Title: shbg (Sex hormone-binding globulin) in Danio rerio

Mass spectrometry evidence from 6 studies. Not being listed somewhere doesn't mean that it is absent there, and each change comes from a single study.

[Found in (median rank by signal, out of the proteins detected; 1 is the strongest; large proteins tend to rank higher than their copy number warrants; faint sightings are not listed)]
  sperm; #430 of 4700 (1 study)
  atrium; #530 of 5300 (1 study)
  ventricle; #800 of 5000 (1 study)
  eye; #780 of 2700 (1 study)
  heart; #780 of 1200 (1 study)
  liver; #2400 of 5200 (1 study)

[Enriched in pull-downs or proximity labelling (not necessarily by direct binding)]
  BONCAT (DBCO-agarose click) pull-downs from whole zebrafish larvae; AHA-labeled (4 mM, 48 h) vs unlabeled control: 12× (n=3)